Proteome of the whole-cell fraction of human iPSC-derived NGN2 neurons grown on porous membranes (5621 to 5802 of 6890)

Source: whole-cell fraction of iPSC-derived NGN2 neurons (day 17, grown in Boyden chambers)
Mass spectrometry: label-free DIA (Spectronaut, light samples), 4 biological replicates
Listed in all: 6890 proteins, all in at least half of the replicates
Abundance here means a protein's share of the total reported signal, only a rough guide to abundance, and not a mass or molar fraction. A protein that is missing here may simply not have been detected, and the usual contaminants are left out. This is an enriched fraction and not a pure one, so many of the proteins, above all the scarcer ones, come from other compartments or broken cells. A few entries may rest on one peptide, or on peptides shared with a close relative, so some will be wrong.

Nectin-1 (NECTIN1) — 9.4 ppm, usual location: cell membrane and cell junction
Protein crumbs homolog 2 (CRB2) — 9.4 ppm, usual location: apical cell membrane and cytoplasm
TBC1 domain family member 5 (TBC1D5) — 9.3 ppm, usual location: endosome membrane and cytoplasmic vesicle
Gamma-tubulin complex component 4 (TUBGCP4) — 9.3 ppm, found in 3 of 4, usual location: cytoplasm and cytoskeleton
6-phosphofructo-2-kinase/fructose-2,6-bisphosphatase 2 (PFKFB2) — 9.3 ppm
Wings apart-like protein homolog (WAPL) — 9.3 ppm, usual location: nucleus and chromosome
Double-stranded RNA-binding protein Staufen homolog 2 (STAU2) — 9.3 ppm, usual location: cytoplasm and nucleus
Integrator complex subunit 2 (INTS2) — 9.3 ppm, usual location: nucleus and cytoplasm
Thioredoxin domain-containing protein 9 (TXNDC9) — 9.3 ppm, usual location: cytoplasm and nucleus
Kinetochore-associated protein 1 (KNTC1) — 9.3 ppm, usual location: cytoplasm and nucleus
Multivesicular body subunit 12B (MVB12B) — 9.3 ppm, usual location: endosome and late endosome membrane
Receptor-type tyrosine-protein phosphatase eta (PTPRJ) — 9.3 ppm, usual location: cell membrane and cell projection
DNA-binding protein REPIN1 (REPIN1) — 9.3 ppm, found in 3 of 4, usual location: nucleus and cytoplasm
NOP protein chaperone 1 (NOPCHAP1) — 9.3 ppm, usual location: nucleus
Ubiquitin-conjugating enzyme E2 T (UBE2T) — 9.3 ppm, usual location: nucleus
F-box only protein 21 (FBXO21) — 9.2 ppm
Atlastin-3 (ATL3) — 9.2 ppm, usual location: endoplasmic reticulum
DNA-directed RNA polymerase III subunit RPC3 (POLR3C) — 9.2 ppm, usual location: nucleus
Protein phosphatase 1 regulatory subunit 3F (PPP1R3F) — 9.2 ppm, usual location: membrane
TSC22 domain family protein 4 (TSC22D4) — 9.2 ppm, usual location: nucleus and cytoplasm
Oxysterol-binding protein-related protein 3 (OSBPL3) — 9.2 ppm, usual location: endoplasmic reticulum and cytoplasm
Tetratricopeptide repeat protein 1 (TTC1) — 9.2 ppm
TBC1 domain family member 20 (TBC1D20) — 9.2 ppm, usual location: membrane
Jupiter microtubule associated homolog 1 (JPT1) — 9.2 ppm, usual location: nucleus and cytoplasm
Activator of basal transcription 1 (ABT1) — 9.2 ppm, found in 3 of 4, usual location: nucleus and nucleolus
N-chimaerin (CHN1) — 9.2 ppm
Testican-2 (SPOCK2) — 9.2 ppm, usual location: secreted and extracellular space
Trimethylguanosine synthase (TGS1) — 9.2 ppm, usual location: cytoplasm and nucleus
Phosphatidylinositol 3-kinase regulatory subunit beta (PIK3R2) — 9.2 ppm
Serine/threonine-protein kinase RIO3 (RIOK3) — 9.2 ppm, usual location: cytoplasm
Dimethyladenosine transferase (DIMT1) — 9.2 ppm, usual location: nucleus and nucleoplasm
Exostosin-like 3 (EXTL3) — 9.2 ppm, usual location: endoplasmic reticulum and Golgi
Putative glutathione hydrolase 3 proenzyme (GGT3P/GGT1/GGT2P) — 9.2 ppm, usual location: membrane
TELO2-interacting protein 1 homolog (TTI1) — 9.1 ppm, usual location: cytoplasm
Putative GTP-binding protein 6 (GTPBP6) — 9.1 ppm
Pannexin-1 (PANX1) — 9.1 ppm, usual location: cell membrane and endoplasmic reticulum
Kinesin-like protein KIF1B (KIF1B) — 9.1 ppm, usual location: cytoplasm and cytoskeleton
Ephrin-A5 (EFNA5) — 9.1 ppm, usual location: cell membrane and membrane
Neuropilin-1 (NRP1) — 9.1 ppm, usual location: secreted and mitochondrion
Coiled-coil domain-containing protein 174 (CCDC174) — 9.1 ppm, usual location: nucleus
Leukocyte elastase inhibitor (SERPINB1) — 9.1 ppm, usual location: secreted and cytoplasm
Zinc finger MYND domain-containing protein 11 (ZMYND11) — 9.1 ppm, usual location: nucleus and chromosome
Histone deacetylase 8 (HDAC8) — 9.1 ppm, found in 3 of 4, usual location: nucleus and chromosome
Centrosomal protein of 290 kDa (CEP290) — 9.1 ppm, found in 3 of 4, usual location: cytoplasm and cytoskeleton
Rapamycin-insensitive companion of mTOR (RICTOR) — 9 ppm, usual location: cell membrane and endoplasmic reticulum
Putative nucleoside diphosphate kinase (NME2P1) — 9 ppm
Zinc finger protein 48 (ZNF48) — 9 ppm, usual location: nucleus
TATA-binding protein-associated factor 172 (BTAF1) — 9 ppm, usual location: nucleus
Syntaphilin (SNPH) — 9 ppm, usual location: membrane and synapse
DNA excision repair protein ERCC-6 (ERCC6) — 9 ppm, usual location: nucleus and chromosome
Annexin A3 (ANXA3) — 9 ppm
Prefoldin subunit 5 (PFDN5) — 9 ppm, found in 2 of 4, usual location: nucleus and cytoplasm
Dystrobrevin beta (DTNB) — 9 ppm, found in 3 of 4, usual location: cytoplasm and postsynaptic density
Leucine-rich repeats and immunoglobulin-like domains protein 1 (LRIG1) — 9 ppm, usual location: cell membrane
Muskelin (MKLN1) — 9 ppm, usual location: cytoplasm and cytosol
Protein transport protein Sec61 subunit beta (SEC61B) — 9 ppm, found in 3 of 4, usual location: endoplasmic reticulum
Guanine nucleotide-binding protein G(olf) subunit alpha (GNAL) — 9 ppm, usual location: cell membrane
U7 snRNA-associated Sm-like protein LSm11 (LSM11) — 9 ppm, usual location: nucleus
Rhotekin (RTKN) — 9 ppm
Platelet-derived growth factor D (PDGFD) — 9 ppm, found in 3 of 4, usual location: secreted
Transcription factor 7-like 1 (TCF7L1) — 8.9 ppm, usual location: nucleus
GTP-binding protein 8 (GTPBP8) — 8.9 ppm, found in 3 of 4
SET-binding protein (SETBP1) — 8.9 ppm, found in 2 of 4, usual location: nucleus
Growth factor receptor-bound protein 10 (GRB10) — 8.9 ppm, usual location: cytoplasm
Rho guanine nucleotide exchange factor 17 (ARHGEF17) — 8.9 ppm
RanBP-type and C3HC4-type zinc finger-containing protein 1 (RBCK1) — 8.9 ppm
Transcription initiation factor TFIID subunit 1 (TAF1) — 8.9 ppm, usual location: nucleus
ARL14 effector protein (ARL14EP) — 8.9 ppm, found in 3 of 4, usual location: cytoplasm
Nuclear transcription factor Y subunit alpha (NFYA) — 8.9 ppm, usual location: nucleus
Male-specific lethal 1 homolog (MSL1) — 8.9 ppm, usual location: nucleus and nucleoplasm
Metal transporter CNNM4 (CNNM4) — 8.9 ppm, usual location: cell membrane
Mitochondrial import inner membrane translocase subunit TIM16 (PAM16) — 8.9 ppm, found in 3 of 4, usual location: mitochondrion
Trinucleotide repeat-containing gene 6A protein (TNRC6A/TNRC6C) — 8.9 ppm, found in 3 of 4, usual location: cytoplasm and p-body
Zinc finger protein neuro-d4 (DPF1) — 8.9 ppm, usual location: cytoplasm and nucleus
Cell death regulator Aven (AVEN) — 8.9 ppm, usual location: endomembrane system
Glycosaminoglycan xylosylkinase (FAM20B) — 8.8 ppm, usual location: Golgi
Beta-secretase 1 (BACE1) — 8.8 ppm, found in 3 of 4, usual location: cell membrane and Golgi
Glucocorticoid modulatory element-binding protein 1 (GMEB1) — 8.8 ppm, usual location: nucleus and cytoplasm
tRNA (adenine(58)-N(1))-methyltransferase catalytic subunit TRMT61A (TRMT61A) — 8.8 ppm, usual location: nucleus
Fidgetin (FIGN) — 8.8 ppm, usual location: nucleus and cytoplasm
Ufm1-specific protease 2 (UFSP2) — 8.8 ppm, usual location: endoplasmic reticulum and cytoplasm
WD repeat-containing protein 41 (WDR41) — 8.8 ppm, usual location: cytoplasm
TGF-beta-activated kinase 1 and MAP3K7-binding protein 2 (TAB2) — 8.8 ppm, usual location: membrane and endosome membrane
Tyrosine-protein kinase receptor TYRO3 (TYRO3) — 8.8 ppm, found in 3 of 4, usual location: cell membrane
Breast cancer metastasis-suppressor 1-like protein (BRMS1L) — 8.8 ppm, usual location: nucleus
PMS1 protein homolog 1 (PMS1) — 8.8 ppm, usual location: nucleus
Tumor necrosis factor receptor superfamily member 10B (TNFRSF10B) — 8.8 ppm, usual location: membrane
DNA polymerase epsilon catalytic subunit A (POLE) — 8.8 ppm, usual location: nucleus
E3 ubiquitin-protein ligase MYCBP2 (MYCBP2) — 8.7 ppm, usual location: nucleus and cell projection
TBC1 domain family member 7 (TBC1D7) — 8.7 ppm, usual location: lysosome and cytoplasmic vesicle
M-phase phosphoprotein 6 (MPHOSPH6) — 8.7 ppm, usual location: nucleus and nucleolus
PWWP domain-containing DNA repair factor 3A (PWWP3A) — 8.7 ppm, usual location: nucleus
Bromodomain-containing protein 9 (BRD9) — 8.7 ppm, usual location: nucleus
Splicing factor Cactin (CACTIN) — 8.7 ppm, usual location: nucleus and cytoplasm
E3 ubiquitin-protein ligase RNF126 (RNF126) — 8.7 ppm, usual location: cytoplasm and nucleus
Ras-related protein Rab-31 (RAB31) — 8.7 ppm, usual location: Golgi and early endosome
Protocadherin gamma-A7 (PCDHGA7) — 8.7 ppm, found in 3 of 4, usual location: cell membrane
Pleckstrin homology domain-containing family J member 1 (PLEKHJ1) — 8.7 ppm, found in 3 of 4
RNA binding protein fox-1 homolog 3 (RBFOX3) — 8.7 ppm, found in 3 of 4, usual location: nucleus and cytoplasm
Astrotactin-2 (ASTN2) — 8.7 ppm, usual location: membrane and perikaryon
Histone H1.1 (H1-1) — 8.7 ppm, usual location: nucleus and chromosome
Aldehyde oxidase (AOX1) — 8.7 ppm, usual location: cytoplasm
POU domain, class 4, transcription factor 1 (POU4F1) — 8.7 ppm, usual location: nucleus and cytoplasm
Phosphatidylinositol 4,5-bisphosphate 3-kinase catalytic subunit delta isoform (PIK3CD) — 8.7 ppm, usual location: cytoplasm
Contactin-associated protein-like 4 (CNTNAP4) — 8.6 ppm, found in 3 of 4, usual location: presynaptic cell membrane
Myocardin-related transcription factor A (MRTFA) — 8.6 ppm, usual location: cytoplasm and nucleus
Transmembrane protein 169 (TMEM169) — 8.6 ppm, usual location: membrane
Dehydrogenase/reductase SDR family member 1 (DHRS1) — 8.6 ppm, usual location: endoplasmic reticulum
Zinc finger translocation-associated protein (ZFTA) — 8.6 ppm, found in 3 of 4
Ectonucleoside triphosphate diphosphohydrolase 6 (ENTPD6) — 8.6 ppm, usual location: Golgi and secreted
GPN-loop GTPase 3 (GPN3) — 8.6 ppm
Arf-GAP with coiled-coil, ANK repeat and PH domain-containing protein 3 (ACAP3) — 8.6 ppm
Sentrin-specific protease 8 (SENP8) — 8.6 ppm
Syntaxin-18 (STX18) — 8.6 ppm, usual location: endoplasmic reticulum and Golgi
Programmed cell death protein 2 (PDCD2) — 8.6 ppm, usual location: nucleus
Notchless protein homolog 1 (NLE1) — 8.6 ppm, usual location: nucleus and nucleolus
Neurotrophin-3 (NTF3) — 8.6 ppm, found in 3 of 4, usual location: secreted
PHD finger protein 10 (PHF10) — 8.6 ppm, found in 3 of 4, usual location: nucleus
Protein argonaute-3 (AGO3) — 8.6 ppm, usual location: cytoplasm and p-body
Ribosomal protein S6 kinase alpha-4 (RPS6KA4) — 8.6 ppm, usual location: nucleus
CDK2-associated and cullin domain-containing protein 1 (CACUL1) — 8.5 ppm
Calcium/calmodulin-dependent protein kinase type 1D (CAMK1D) — 8.5 ppm, usual location: cytoplasm and nucleus
Serine/threonine-protein kinase Nek7 (NEK7) — 8.5 ppm, usual location: nucleus and cytoplasm
Coiled-coil domain-containing protein 106 (CCDC106) — 8.5 ppm, usual location: nucleus
Solute carrier family 25 member 32 (SLC25A32) — 8.5 ppm, usual location: mitochondrion
Baculoviral IAP repeat-containing protein 2 (BIRC2) — 8.5 ppm, usual location: cytoplasm and nucleus
Thyroid receptor-interacting protein 11 (TRIP11) — 8.5 ppm, usual location: Golgi and cytoplasm
General transcription and DNA repair factor IIH helicase/translocase subunit XPB (ERCC3) — 8.5 ppm, usual location: nucleus
tRNA-splicing endonuclease subunit Sen15 (TSEN15) — 8.5 ppm, found in 2 of 4, usual location: nucleus and nucleolus
Probable helicase with zinc finger domain (HELZ) — 8.5 ppm, usual location: nucleus
Probable ATP-dependent RNA helicase DDX23 (DDX23) — 8.5 ppm, usual location: nucleus and chromosome
NACHT and WD repeat domain-containing protein 2 (NWD2) — 8.5 ppm
Histone lysine demethylase PHF8 (PHF8) — 8.5 ppm, usual location: nucleus and nucleolus
Protein piccolo (PCLO) — 8.5 ppm, usual location: presynaptic active zone
Telomerase Cajal body protein 1 (WRAP53) — 8.5 ppm, usual location: nucleus and cajal body
Sentrin-specific protease 2 (SENP2) — 8.5 ppm, usual location: nucleus and nuclear pore complex
TELO2-interacting protein 2 (TTI2) — 8.4 ppm
N-acetylgalactosaminyltransferase 7 (GALNT7) — 8.4 ppm, usual location: Golgi
Peroxisomal membrane protein PEX13 (PEX13) — 8.4 ppm, usual location: peroxisome
FUN14 domain-containing protein 2 (FUNDC2) — 8.4 ppm, usual location: mitochondrion and nucleus
DNA-directed RNA polymerase III subunit RPC4 (POLR3D) — 8.4 ppm, usual location: nucleus
Nucleolar MIF4G domain-containing protein 1 (NOM1) — 8.4 ppm, usual location: nucleus and nucleolus
WD repeat-containing protein 20 (WDR20) — 8.4 ppm, usual location: cytoplasm and nucleus
Calsyntenin-1 (CLSTN1) — 8.4 ppm, found in 3 of 4, usual location: postsynaptic cell membrane and endoplasmic reticulum
Protein sprouty homolog 4 (SPRY4) — 8.4 ppm, usual location: cytoplasm and cell projection
Serine hydroxymethyltransferase, cytosolic (SHMT1) — 8.4 ppm, usual location: cytoplasm
CTD nuclear envelope phosphatase 1 (CTDNEP1) — 8.4 ppm, usual location: endoplasmic reticulum and nucleus
Protein capicua homolog (CIC) — 8.3 ppm, usual location: nucleus
H(+)/Cl(-) exchange transporter 7 (CLCN7) — 8.3 ppm, usual location: lysosome
Ubiquitin-protein ligase E3B (UBE3B) — 8.3 ppm, usual location: postsynaptic density
COMM domain-containing protein 9 (COMMD9) — 8.3 ppm, found in 3 of 4, usual location: nucleus and cytoplasmic vesicle
Glycoprotein endo-alpha-1,2-mannosidase-like protein (MANEAL) — 8.3 ppm, usual location: Golgi
LIM domain kinase 1 (LIMK1) — 8.3 ppm, usual location: cytoplasm and nucleus
Protein phosphatase Slingshot homolog 2 (SSH2) — 8.3 ppm, usual location: cytoplasm and cytoskeleton
GDNF family receptor alpha-1 (GFRA1) — 8.3 ppm, usual location: cell membrane and Golgi
Mitotic spindle assembly checkpoint protein MAD2B (MAD2L2) — 8.3 ppm, found in 3 of 4, usual location: nucleus and cytoplasm
Beta-chimaerin (CHN2) — 8.3 ppm, usual location: membrane
Annexin A1 (ANXA1) — 8.3 ppm, usual location: nucleus and cytoplasm
TRIO and F-actin-binding protein (TRIOBP) — 8.3 ppm, usual location: nucleus and cytoplasm
Pseudouridine-5'-phosphatase (PUDP) — 8.3 ppm, found in 3 of 4
REST corepressor 1 (RCOR1) — 8.3 ppm, usual location: nucleus
Protein DOP1A (DOP1A) — 8.3 ppm, usual location: Golgi
Eukaryotic translation initiation factor 3 subunit J (EIF3J) — 8.3 ppm, usual location: cytoplasm
Glucosamine 6-phosphate N-acetyltransferase (GNPNAT1) — 8.3 ppm, usual location: Golgi and endosome membrane
Kinesin-like protein KIF15 (KIF15) — 8.3 ppm, usual location: cytoplasm and cytoskeleton
Mothers against decapentaplegic homolog 1 (SMAD1) — 8.2 ppm, usual location: cytoplasm and nucleus
Myc-associated zinc finger protein (MAZ) — 8.2 ppm, usual location: nucleus
Multiple epidermal growth factor-like domains protein 8 (MEGF8) — 8.2 ppm, found in 3 of 4, usual location: membrane
Low-density lipoprotein receptor-related protein 4 (LRP4) — 8.2 ppm, usual location: cell membrane
WASH complex subunit 2C (WASHC2C) — 8.2 ppm, usual location: early endosome membrane and cell membrane
FK506-binding protein 15 (FKBP15) — 8.2 ppm, usual location: cytoplasm and cell projection
YY1-associated factor 2 (YAF2) — 8.2 ppm, usual location: nucleus
Cytokine receptor-like factor 3 (CRLF3) — 8.2 ppm, usual location: cytoplasm
Ataxin-7-like protein 3B (ATXN7L3B) — 8.2 ppm, usual location: cytoplasm
ATP-binding cassette sub-family B member 6 (ABCB6) — 8.2 ppm, usual location: cell membrane and mitochondrion
Uridine-cytidine kinase-like 1 (UCKL1) — 8.1 ppm, usual location: cytoplasm and nucleus
WD repeat-containing protein 19 (WDR19) — 8.1 ppm, found in 3 of 4, usual location: cell projection and cilium
High mobility group nucleosome-binding domain-containing protein 5 (HMGN5) — 8.1 ppm, usual location: nucleus
Large ribosomal subunit protein mL54 (MRPL54) — 8.1 ppm, found in 2 of 4, usual location: mitochondrion
Terminal uridylyltransferase 7 (TUT7) — 8.1 ppm, usual location: cytoplasm
Cell growth-regulating nucleolar protein (LYAR) — 8.1 ppm, usual location: nucleus and nucleolus
Exosome complex component RRP40 (EXOSC3) — 8.1 ppm, usual location: cytoplasm and nucleus